== PP_4636 (Beta-ketothiolase) in Pseudomonas putida ==

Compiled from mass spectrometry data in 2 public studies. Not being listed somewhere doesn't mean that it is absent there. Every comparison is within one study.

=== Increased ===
* engineered Pseudomonas putida KT2440 strain 2162 cells; gacA deletion vs parent strain: 2.6x (n=4)
* Pseudomonas putida KT2440 wild-type cells carrying plasmid pTE518; 0.5 g/L isoprenol vs glucose: 2.9x (n=2)
* Pseudomonas putida KT2440 wild-type cells carrying plasmid pTE518; 1 g/L isoprenol vs glucose: 7.2x (n=2)
* Pseudomonas putida KT2440 wild-type cells carrying plasmid pTE518; 2 g/L isoprenol vs glucose: 6.1x (n=2)
* Pseudomonas putida KT2440 carrying an empty vector; 1 g/L isoprenol vs no isoprenol: 3.9x (n=4); this study has 2 more such comparisons